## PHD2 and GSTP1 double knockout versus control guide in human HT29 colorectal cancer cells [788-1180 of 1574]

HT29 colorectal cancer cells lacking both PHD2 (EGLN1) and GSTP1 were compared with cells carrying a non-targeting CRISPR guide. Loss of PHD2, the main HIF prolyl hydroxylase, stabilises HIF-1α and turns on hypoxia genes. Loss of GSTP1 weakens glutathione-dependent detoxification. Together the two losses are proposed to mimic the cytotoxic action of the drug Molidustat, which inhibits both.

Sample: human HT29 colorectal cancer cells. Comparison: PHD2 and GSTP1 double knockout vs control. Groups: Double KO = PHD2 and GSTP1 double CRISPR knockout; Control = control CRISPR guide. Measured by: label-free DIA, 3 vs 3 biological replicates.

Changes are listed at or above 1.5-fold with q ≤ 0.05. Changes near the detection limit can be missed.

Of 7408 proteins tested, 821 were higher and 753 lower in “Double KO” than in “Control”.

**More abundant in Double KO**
ACSF2 (Medium-chain acyl-CoA ligase ACSF2, mitochondrial): 1.8×; PEDS1 (Plasmanylethanolamine desaturase 1): 1.8×; TMED4 (Transmembrane emp24 domain-containing protein 4): 1.8×; SUMF2 (Inactive C-alpha-formylglycine-generating enzyme 2): 1.8×; HSPA12A (Heat shock 70 kDa protein 12A): 1.8×; PCYOX1 (Prenylcysteine oxidase 1): 1.8×; NAXE (NAD(P)H-hydrate epimerase): 1.8×; FLNC (Filamin-C): 1.8×; ZDHHC5 (Palmitoyltransferase ZDHHC5): 1.8×; CAST (Calpastatin): 1.8×; STX4 (Syntaxin-4): 1.8×; RBM47 (RNA-binding protein 47): 1.8×; DGKA (Diacylglycerol kinase alpha): 1.8×; CPE (Carboxypeptidase E): 1.8×; HEXB (Beta-hexosaminidase subunit beta): 1.8×; REEP3 (Receptor expression-enhancing protein 3): 1.8×; STARD3NL (STARD3 N-terminal-like protein): 1.8×; ISOC2 (Isochorismatase domain-containing protein 2): 1.8×.
PALM2AKAP2 (PALM2-AKAP2 fusion protein): 1.8×; NIT1 (Deaminated glutathione amidase): 1.8×; ESPN (Espin): 1.8×; PLCD1 (1-phosphatidylinositol 4,5-bisphosphate phosphodiesterase delta-1): 1.8×; KIAA1191 (Putative monooxygenase p33MONOX): 1.8×; APP (Amyloid-beta precursor protein): 1.8×; EPHA2 (Ephrin type-A receptor 2): 1.8×; KDSR (3-ketodihydrosphingosine reductase): 1.8×; SNTB1 (Beta-1-syntrophin): 1.8×; DHRS11 (Dehydrogenase/reductase SDR family member 11): 1.8×; SLC25A24 (Mitochondrial adenyl nucleotide antiporter SLC25A24): 1.8×; MT-CO3 (Cytochrome c oxidase subunit 3): 1.8×; ABCC10 (ATP-binding cassette sub-family C member 10): 1.8×; ACSF3 (Malonate--CoA ligase ACSF3, mitochondrial): 1.8×; SH3BGRL3 (SH3 domain-binding glutamic acid-rich-like protein 3): 1.8×; AXL (Tyrosine-protein kinase receptor UFO): 1.8×; STX16 (Syntaxin-16): 1.8×; OCLN (Occludin): 1.8×.
MECP2 (Methyl-CpG-binding protein 2): 1.8×; CTSZ (Cathepsin Z): 1.8×; SLC25A51 (Mitochondrial nicotinamide adenine dinucleotide transporter SLC25A51): 1.8×; DHRS4 (Dehydrogenase/reductase SDR family member 4): 1.8×; BPNT1 (3'(2'),5'-bisphosphate nucleotidase 1): 1.8×; FKBP14 (Peptidyl-prolyl cis-trans isomerase FKBP14): 1.8×; SPPL2A (Signal peptide peptidase-like 2A): 1.8×; C11orf68 (UPF0696 protein C11orf68): 1.8×; HMGCL (Hydroxymethylglutaryl-CoA lyase, mitochondrial): 1.8×; ETHE1 (Persulfide dioxygenase ETHE1, mitochondrial): 1.8×; RRAGC (Ras-related GTP-binding protein C): 1.8×; ABHD4 ((Lyso)-N-acylphosphatidylethanolamine lipase): 1.8×; SOD2 (Superoxide dismutase [Mn], mitochondrial): 1.8×; SLC25A20 (Mitochondrial carnitine/acylcarnitine carrier protein): 1.8×; CNTNAP3B/CNTNAP3 (Contactin-associated protein-like 3B): 1.8×; ZFPL1 (Zinc finger protein-like 1): 1.8×; CUEDC1 (CUE domain-containing protein 1): 1.8×; MGST3 (Glutathione S-transferase 3, mitochondrial): 1.8×.
ATP2B3 (Plasma membrane calcium-transporting ATPase 3): 1.8×; SLC2A1 (Solute carrier family 2, facilitated glucose transporter member 1): 1.8×; BSPRY (B box and SPRY domain-containing protein): 1.8×; FRK (Tyrosine-protein kinase FRK): 1.8×; MACROD1 (ADP-ribose glycohydrolase MACROD1): 1.8×; SCPEP1 (Retinoid-inducible serine carboxypeptidase): 1.8×; BSDC1 (BSD domain-containing protein 1): 1.8×; FDX2 (Ferredoxin-2, mitochondrial): 1.8×; LNPEP (Leucyl-cystinyl aminopeptidase): 1.8×; EIF4A2 (Eukaryotic initiation factor 4A-II): 1.8×; RAB2B (Ras-related protein Rab-2B): 1.8×; CIB1 (Calcium and integrin-binding protein 1): 1.8×; DHRS3 (Short-chain dehydrogenase/reductase 3): 1.8×; KIAA0319L (Dyslexia-associated protein KIAA0319-like protein): 1.8×; CD9 (CD9 antigen): 1.8×; SPATA20 (Spermatogenesis-associated protein 20): 1.8×; RRBP1 (Ribosome-binding protein 1): 1.8×; CCNY (Cyclin-Y): 1.8×.
MBLAC2 (Acyl-coenzyme A thioesterase MBLAC2): 1.8×; HLA-B (HLA class I histocompatibility antigen, B alpha chain): 1.8×; SMOX (Spermine oxidase): 1.8×; LDHA (L-lactate dehydrogenase A chain): 1.8×; NRBP2 (Nuclear receptor-binding protein 2): 1.8×; HINT3 (Adenosine 5'-monophosphoramidase HINT3): 1.8×; MFSD3 (Major facilitator superfamily domain-containing protein 3): 1.8×; PBXIP1 (Pre-B-cell leukemia transcription factor-interacting protein 1): 1.8×; CISD1 (CDGSH iron-sulfur domain-containing protein 1): 1.8×; ERO1A (ERO1-like protein alpha): 1.7×; RIOK3 (Serine/threonine-protein kinase RIO3): 1.7×; GDPD1 (Lysophospholipase D GDPD1): 1.7×; ENTPD2 (Ectonucleoside triphosphate diphosphohydrolase 2): 1.7×; TST (Thiosulfate sulfurtransferase): 1.7×; NTAN1 (Protein N-terminal asparagine amidohydrolase): 1.7×; UQCRQ (Cytochrome b-c1 complex subunit 8): 1.7×; ACSL5 (Long-chain-fatty-acid--CoA ligase 5): 1.7×; VPS13A (Intermembrane lipid transfer protein VPS13A): 1.7×.
EFNB1 (Ephrin-B1): 1.7×; B3GNT3 (N-acetyllactosaminide beta-1,3-N-acetylglucosaminyltransferase 3): 1.7×; STX6 (Syntaxin-6): 1.7×; MST1R (Macrophage-stimulating protein receptor): 1.7×; FUCA2 (Plasma alpha-L-fucosidase): 1.7×; ACAD11 (Acyl-CoA dehydrogenase family member 11): 1.7×; CDCP1 (CUB domain-containing protein 1): 1.7×; PLD1 (Phospholipase D1): 1.7×; ELF3 (ETS-related transcription factor Elf-3): 1.7×; CLIP4 (CAP-Gly domain-containing linker protein 4): 1.7×; HADHA (Trifunctional enzyme subunit alpha, mitochondrial): 1.7×; UQCC4 (Ubiquinol-cytochrome c reductase complex assembly factor 4): 1.7×; SAMD9 (Sterile alpha motif domain-containing protein 9): 1.7×; DCXR (L-xylulose reductase): 1.7×; CLYBL (Citramalyl-CoA lyase, mitochondrial): 1.7×; CDC42EP2 (Cdc42 effector protein 2): 1.7×; TMEM179B (Transmembrane protein 179B): 1.7×; CST3 (Cystatin-C): 1.7×.
ARL8A (ADP-ribosylation factor-like protein 8A): 1.7×; ISCU (Iron-sulfur cluster assembly enzyme ISCU): 1.7×; GALM (Galactose mutarotase): 1.7×; COTL1 (Coactosin-like protein): 1.7×; NEBL (Nebulette): 1.7×; DGLUCY (D-glutamate cyclase, mitochondrial): 1.7×; MSN (Moesin): 1.7×; HSPA5 (Endoplasmic reticulum chaperone BiP): 1.7×; MECR (Enoyl-[acyl-carrier-protein] reductase, mitochondrial): 1.7×; SSH1 (Protein phosphatase Slingshot homolog 1): 1.7×; MOB2 (MOB kinase activator 2): 1.7×; ECI1 (Enoyl-CoA delta isomerase 1, mitochondrial): 1.7×; ADA (Adenosine deaminase): 1.7×; KDM4B (Lysine-specific demethylase 4B): 1.7×; CLN3 (Battenin): 1.7×; LGALS3 (Galectin-3): 1.7×; GOT1 (Aspartate aminotransferase, cytoplasmic): 1.7×; GSTZ1 (Maleylacetoacetate isomerase): 1.7×.
ONECUT3 (One cut domain family member 3): 1.7×; CTSA (Lysosomal protective protein): 1.7×; YIF1A (Protein YIF1A): 1.7×; BCL2L1 (Bcl-2-like protein 1): 1.7×; ARFGEF3 (Brefeldin A-inhibited guanine nucleotide-exchange protein 3): 1.7×; TMEM9B (Transmembrane protein 9B): 1.7×; ITPR1 (Inositol 1,4,5-trisphosphate-gated calcium channel ITPR1): 1.7×; GPI (Glucose-6-phosphate isomerase): 1.7×; OGDH (2-oxoglutarate dehydrogenase complex component E1): 1.7×; ATOX1 (Copper transport protein ATOX1): 1.7×; SERPINB6 (Serpin B6): 1.7×; CASZ1 (Zinc finger protein castor homolog 1): 1.7×; SLC39A10 (Zinc transporter ZIP10): 1.7×; ATAD1 (Outer mitochondrial transmembrane helix translocase): 1.7×; CTTN (Src substrate cortactin): 1.7×; APOBEC3F (DNA dC->dU-editing enzyme APOBEC-3F): 1.7×; ACAD10 (Acyl-CoA dehydrogenase family member 10): 1.7×; SULT1A1 (Sulfotransferase 1A1): 1.7×.
ARMCX3 (Armadillo repeat-containing X-linked protein 3): 1.7×; FXN (Frataxin, mitochondrial): 1.7×; ADO (2-aminoethanethiol dioxygenase): 1.7×; SIL1 (Nucleotide exchange factor SIL1): 1.7×; CST6 (Cystatin-M): 1.7×; MEAK7 (MTOR-associated protein MEAK7): 1.7×; HDDC2 (5'-deoxynucleotidase HDDC2): 1.7×; CLDND1 (Claudin domain-containing protein 1): 1.7×; GLG1 (Golgi apparatus protein 1): 1.7×; ARVCF (Splicing regulator ARVCF): 1.7×; ACOT13 (Acyl-coenzyme A thioesterase 13): 1.7×; GLUD1 (Glutamate dehydrogenase 1, mitochondrial): 1.7×; CHPF2 (Chondroitin sulfate glucuronyltransferase): 1.7×; CDKN2B (Cyclin-dependent kinase 4 inhibitor B): 1.7×; ARHGEF10L (Rho guanine nucleotide exchange factor 10-like protein): 1.7×; PKM (Pyruvate kinase PKM): 1.7×; MYO1E (Unconventional myosin-Ie): 1.7×; PPP1R16A (Protein phosphatase 1 regulatory subunit 16A): 1.7×.
TEP1 (Telomerase protein component 1): 1.7×; ABHD14B (Putative protein-lysine deacylase ABHD14B): 1.7×; FECH (Ferrochelatase, mitochondrial): 1.7×; FLYWCH2 (FLYWCH family member 2): 1.7×; RRAS (Ras-related protein R-Ras): 1.7×; ERLEC1 (Endoplasmic reticulum lectin 1): 1.7×; KRT8 (Keratin, type II cytoskeletal 8): 1.7×; SMARCA2 (SWI/SNF-related matrix-associated actin-dependent regulator of chromatin subfamily A member 2): 1.7×; NPEPL1 (Probable aminopeptidase NPEPL1): 1.7×; JMJD7 (Bifunctional peptidase and (3S)-lysyl hydroxylase JMJD7): 1.7×; PTPRF (Receptor-type tyrosine-protein phosphatase F): 1.7×; PDLIM3 (PDZ and LIM domain protein 3): 1.7×; LAMTOR3 (Ragulator complex protein LAMTOR3): 1.7×; TMEM87A (Transmembrane protein 87A): 1.7×; PFKFB4 (6-phosphofructo-2-kinase/fructose-2,6-bisphosphatase 4): 1.7×; NLRX1 (NLR family member X1): 1.7×; GALNT14 (Polypeptide N-acetylgalactosaminyltransferase 14): 1.7×; MVP (Major vault protein): 1.7×.
PURA (Transcriptional activator protein Pur-alpha): 1.7×; SLC25A11 (Mitochondrial 2-oxoglutarate/malate carrier protein): 1.7×; NADSYN1 (Glutamine-dependent NAD(+) synthetase): 1.7×; MIF (Macrophage migration inhibitory factor): 1.7×; MPZL2 (Myelin protein zero-like protein 2): 1.7×; CMPK1 (UMP-CMP kinase): 1.7×; PDIA5 (Protein disulfide-isomerase A5): 1.7×; PYGM (Glycogen phosphorylase, muscle form): 1.7×; NDUFAF5 (Arginine-hydroxylase NDUFAF5, mitochondrial): 1.7×; NCOA7 (Nuclear receptor coactivator 7): 1.7×; AHCYL2 (Adenosylhomocysteinase 3): 1.7×; TMEM43 (Transmembrane protein 43): 1.7×; PPOX (Protoporphyrinogen oxidase): 1.7×; PGM2L1 (Glucose 1,6-bisphosphate synthase): 1.7×; SLC25A21 (Mitochondrial 2-oxodicarboxylate carrier): 1.7×; SLC27A3 (Long-chain fatty acid transport protein 3): 1.7×; LACTB (Serine beta-lactamase-like protein LACTB, mitochondrial): 1.7×.

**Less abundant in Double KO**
NUSAP1 (Nucleolar and spindle-associated protein 1): 1.8×; FSD1 (Fibronectin type III and SPRY domain-containing protein 1): 1.8×; TRIM28 (Transcription intermediary factor 1-beta): 1.8×; ITPK1 (Inositol-tetrakisphosphate 1-kinase): 1.8×; CHTF8 (Chromosome transmission fidelity protein 8 homolog): 1.8×; CHD8 (Chromodomain-helicase-DNA-binding protein 8): 1.8×; SBNO1 (Protein strawberry notch homolog 1): 1.8×; RFC5 (Replication factor C subunit 5): 1.8×; ZNF544 (Zinc finger protein 544): 1.8×; STIL (SCL-interrupting locus protein): 1.8×; RFC4 (Replication factor C subunit 4): 1.8×; FRMD5 (FERM domain-containing protein 5): 1.8×; OGT (UDP-N-acetylglucosamine--peptide N-acetylglucosaminyltransferase 110 kDa subunit): 1.8×; GPN1 (GPN-loop GTPase 1): 1.8×; ZNF320 (Zinc finger protein 320): 1.8×; CIT (Citron Rho-interacting kinase): 1.8×; TFAP4 (Transcription factor AP-4): 1.8×; KCTD3 (BTB/POZ domain-containing protein KCTD3): 1.8×; BEND3 (BEN domain-containing protein 3): 1.7×.
HAUS8 (HAUS augmin-like complex subunit 8): 1.7×; ODF2 (Outer dense fiber protein 2): 1.7×; M1AP (Meiosis 1 arrest protein): 1.7×; FAM111B (Serine protease FAM111B): 1.7×; SLBP (Histone RNA hairpin-binding protein): 1.7×; PLA2G4A (Cytosolic phospholipase A2): 1.7×; USP37 (Ubiquitin carboxyl-terminal hydrolase 37): 1.7×; HSPBP1 (Hsp70-binding protein 1): 1.7×; ANAPC7 (Anaphase-promoting complex subunit 7): 1.7×; NT5DC2 (5'-nucleotidase domain-containing protein 2): 1.7×; TOP3A (DNA topoisomerase 3-alpha): 1.7×; SUZ12 (Polycomb protein SUZ12): 1.7×; DAB2 (Disabled homolog 2): 1.7×; LIN54 (Protein lin-54 homolog): 1.7×; CDK2 (Cyclin-dependent kinase 2): 1.7×; LSS (Lanosterol synthase): 1.7×; ORC1 (Origin recognition complex subunit 1): 1.7×; LRRC8C (Volume-regulated anion channel subunit LRRC8C): 1.7×; TXLNG (Gamma-taxilin): 1.7×.
LTV1 (Protein LTV1 homolog): 1.7×; DIP2B (Disco-interacting protein 2 homolog B): 1.7×; KLHDC4 (Kelch domain-containing protein 4): 1.7×; SETMAR (Histone-lysine N-methyltransferase SETMAR): 1.7×; NSD3 (Histone-lysine N-methyltransferase NSD3): 1.7×; SPATS2L (SPATS2-like protein): 1.7×; SASS6 (Spindle assembly abnormal protein 6 homolog): 1.7×; PANK3 (Pantothenate kinase 3): 1.7×; BZW2 (eIF5-mimic protein 1): 1.7×; MMS22L (Protein MMS22-like): 1.7×; MSL2 (E3 ubiquitin-protein ligase MSL2): 1.7×; HAUS7 (HAUS augmin-like complex subunit 7): 1.7×; PPRC1 (Peroxisome proliferator-activated receptor gamma coactivator-related protein 1): 1.7×; SUFU (Suppressor of fused homolog): 1.7×; SPINDOC (Spindlin interactor and repressor of chromatin-binding protein): 1.7×; TCAF1 (TRPM8 channel-associated factor 1): 1.7×; CACYBP (Calcyclin-binding protein): 1.7×; DUSP9 (Dual specificity protein phosphatase 9): 1.7×; NCAPG2 (Condensin-2 complex subunit G2): 1.7×.
LENG1 (Leukocyte receptor cluster member 1): 1.7×; SMARCAD1 (SWI/SNF-related matrix-associated actin-dependent regulator of chromatin subfamily A containing DEAD/H box 1): 1.7×; C2CD4C (C2 calcium-dependent domain-containing protein 4C): 1.7×; GCAT (2-amino-3-ketobutyrate coenzyme A ligase, mitochondrial): 1.7×; TNS2 (Tensin-2): 1.7×; NOB1 (RNA-binding protein NOB1): 1.7×; ADI1 (Acireductone dioxygenase): 1.7×; GPRC5B (G-protein coupled receptor family C group 5 member B): 1.7×; RBL1 (Retinoblastoma-like protein 1): 1.7×; GRPEL2 (GrpE protein homolog 2, mitochondrial): 1.7×; PATZ1 (POZ-, AT hook-, and zinc finger-containing protein 1): 1.7×; SC5D (Lathosterol oxidase): 1.7×; MBD4 (Methyl-CpG-binding domain protein 4): 1.7×; SMC2 (Structural maintenance of chromosomes protein 2): 1.7×; CBX3 (Chromobox protein homolog 3): 1.7×; GPAM (Glycerol-3-phosphate acyltransferase 1, mitochondrial): 1.7×; DERPC (Decreased expression in renal and prostate cancer protein): 1.7×; TOE1 (Target of EGR1 protein 1): 1.7×; TERF1 (Telomeric repeat-binding factor 1): 1.7×.
EHMT2 (Histone-lysine N-methyltransferase EHMT2): 1.7×; CDK5RAP2 (CDK5 regulatory subunit-associated protein 2): 1.7×; MAML1 (Mastermind-like protein 1): 1.7×; BTF3 (Transcription factor BTF3): 1.7×; ANKRD10 (Ankyrin repeat domain-containing protein 10): 1.7×; RTF2 (Replication termination factor 2): 1.7×; CENPU (Centromere protein U): 1.7×; ZBED1 (E3 SUMO-protein ligase ZBED1): 1.7×; FASTKD2 (FAST kinase domain-containing protein 2, mitochondrial): 1.7×; RAI1 (Retinoic acid-induced protein 1): 1.7×; MKRN2 (E3 ubiquitin-protein ligase makorin-2): 1.7×; PARVB (Beta-parvin): 1.7×; PRAME (Melanoma antigen preferentially expressed in tumors): 1.7×; TNS3 (Tensin-3): 1.7×; RNF40 (E3 ubiquitin-protein ligase BRE1B): 1.7×; DNAAF5 (Dynein axonemal assembly factor 5): 1.7×; PDSS1 (All trans-polyprenyl-diphosphate synthase PDSS1): 1.7×; CDC27 (Cell division cycle protein 27 homolog): 1.7×; USP33 (Ubiquitin carboxyl-terminal hydrolase 33): 1.7×.
ZNHIT3 (Zinc finger HIT domain-containing protein 3): 1.7×; SFMBT1 (Scm-like with four MBT domains protein 1): 1.7×; TARBP2 (RISC-loading complex subunit TARBP2): 1.7×; PRKAR2B (cAMP-dependent protein kinase type II-beta regulatory subunit): 1.7×; IPO4 (Importin-4): 1.7×; KMT5A (N-lysine methyltransferase KMT5A): 1.7×; FAM204A (Protein FAM204A): 1.7×; DCAF12 (DDB1- and CUL4-associated factor 12): 1.7×; MLLT10 (Protein AF-10): 1.7×; USP42 (Ubiquitin carboxyl-terminal hydrolase 42): 1.7×; NKIRAS1 (NF-kappa-B inhibitor-interacting Ras-like protein 1): 1.7×; SNX17 (Sorting nexin-17): 1.7×; GTF2I (General transcription factor II-I): 1.7×; BUD23 (18S rRNA (guanine-N(7))-methyltransferase): 1.7×; SHPK (Sedoheptulokinase): 1.7×; BCL2L12 (Bcl-2-like protein 12): 1.7×; AASDHPPT (L-aminoadipate-semialdehyde dehydrogenase-phosphopantetheinyl transferase): 1.7×; SETD2 (Histone-lysine N-methyltransferase SETD2): 1.7×; CETN3 (Centrin-3): 1.7×.
HAUS4 (HAUS augmin-like complex subunit 4): 1.7×; EZH2 (Histone-lysine N-methyltransferase EZH2): 1.7×; SSBP3 (Single-stranded DNA-binding protein 3): 1.6×; CBFB (Core-binding factor subunit beta): 1.6×; RFC2 (Replication factor C subunit 2): 1.6×; MRFAP1 (MORF4 family-associated protein 1): 1.6×; PCM1 (Pericentriolar material 1 protein): 1.6×; MPP7 (MAGUK p55 subfamily member 7): 1.6×; CSDE1 (Cold shock domain-containing protein E1): 1.6×; DDHD1 (Phospholipase DDHD1): 1.6×; NPW (Neuropeptide W): 1.6×; POP1 (Ribonucleases P/MRP protein subunit POP1): 1.6×; DHX36 (ATP-dependent DNA/RNA helicase DHX36): 1.6×; PRDM15 (PR domain zinc finger protein 15): 1.6×; TCF12 (Transcription factor 12): 1.6×; FOXJ2 (Forkhead box protein J2): 1.6×; LIN9 (Protein lin-9 homolog): 1.6×; HAUS6 (HAUS augmin-like complex subunit 6): 1.6×; REX1BD (Required for excision 1-B domain-containing protein): 1.6×.
MTCL1 (Microtubule cross-linking factor 1): 1.6×; ELOVL5 (Very long chain fatty acid elongase 5): 1.6×; TANGO6 (Transport and Golgi organization protein 6 homolog): 1.6×; ARMC5 (Armadillo repeat-containing protein 5): 1.6×; UBR7 (Putative E3 ubiquitin-protein ligase UBR7): 1.6×; UBXN8 (UBX domain-containing protein 8): 1.6×; ZFC3H1 (Zinc finger C3H1 domain-containing protein): 1.6×; YAE1 (Protein YAE1 homolog): 1.6×; PALLD (Palladin): 1.6×; TRIR (Telomerase RNA component interacting RNase): 1.6×; FBXO28 (F-box only protein 28): 1.6×; ALKBH7 (Alpha-ketoglutarate-dependent dioxygenase alkB homolog 7, mitochondrial): 1.6×; TBCD (Tubulin-specific chaperone D): 1.6×; HAUS1 (HAUS augmin-like complex subunit 1): 1.6×; SNAPC2 (snRNA-activating protein complex subunit 2): 1.6×; CKAP2 (Cytoskeleton-associated protein 2): 1.6×; PPIL2 (RING-type E3 ubiquitin-protein ligase PPIL2): 1.6×; ACAT2 (Acetyl-CoA acetyltransferase, cytosolic): 1.6×; ERI1 (3'-5' exoribonuclease 1): 1.6×.
CAPRIN1 (Caprin-1): 1.6×; IFT56 (Intraflagellar transport protein 56): 1.6×; ARHGAP8 (Rho GTPase-activating protein 8): 1.6×; DDX5 (Probable ATP-dependent RNA helicase DDX5): 1.6×; USP13 (Ubiquitin carboxyl-terminal hydrolase 13): 1.6×; PHAX (Phosphorylated adapter RNA export protein): 1.6×; PSMC3IP (Homologous-pairing protein 2 homolog): 1.6×; SAAL1 (Protein SAAL1): 1.6×; ACTR8 (Actin-related protein 8): 1.6×; HELB (DNA helicase B): 1.6×; TAF9B (Transcription initiation factor TFIID subunit 9B): 1.6×; SAC3D1 (SAC3 domain-containing protein 1): 1.6×; SACS (Sacsin): 1.6×; ZNF525 (Zinc finger protein 525): 1.6×; CHD7 (Chromodomain-helicase-DNA-binding protein 7): 1.6×; MPP2 (MAGUK p55 subfamily member 2): 1.6×; TMEM131L (Transmembrane protein 131-like): 1.6×; PSME3 (Proteasome activator complex subunit 3): 1.6×; CENATAC (Centrosomal AT-AC splicing factor): 1.6×.
CKAP2L (Cytoskeleton-associated protein 2-like): 1.6×; NVL (Nuclear valosin-containing protein-like): 1.6×; FAM171A2 (Protein FAM171A2): 1.6×; ACACA (Acetyl-CoA carboxylase 1): 1.6×; STK35 (Serine/threonine-protein kinase 35): 1.6×; MTMR4 (Phosphatidylinositol-3,5-bisphosphate 3-phosphatase MTMR4): 1.6×; DCAF4 (DDB1- and CUL4-associated factor 4): 1.6×; GON4L (GON-4-like protein): 1.6×; POMP (Proteasome maturation protein): 1.6×; FBXW5 (F-box/WD repeat-containing protein 5): 1.6×; ZNF267 (Zinc finger protein 267): 1.6×; CASKIN2 (Caskin-2): 1.6×; POLE3 (DNA polymerase epsilon subunit 3): 1.6×; NASP (Nuclear autoantigenic sperm protein): 1.6×; PWWP3A (PWWP domain-containing DNA repair factor 3A): 1.6×; NSMCE2 (E3 SUMO-protein ligase NSE2): 1.6×; EGFL7 (Epidermal growth factor-like protein 7): 1.6×; ZUP1 (Zinc finger-containing ubiquitin peptidase 1): 1.6×; ATF7IP (Activating transcription factor 7-interacting protein 1): 1.6×.
HEATR3 (HEAT repeat-containing protein 3): 1.6×; TRIP13 (Pachytene checkpoint protein 2 homolog): 1.6×; MDC1 (Mediator of DNA damage checkpoint protein 1): 1.6×; JADE2 (E3 ubiquitin-protein ligase Jade-2): 1.6×; MSMO1 (Methylsterol monooxygenase 1): 1.6×; HAUS5 (HAUS augmin-like complex subunit 5): 1.6×.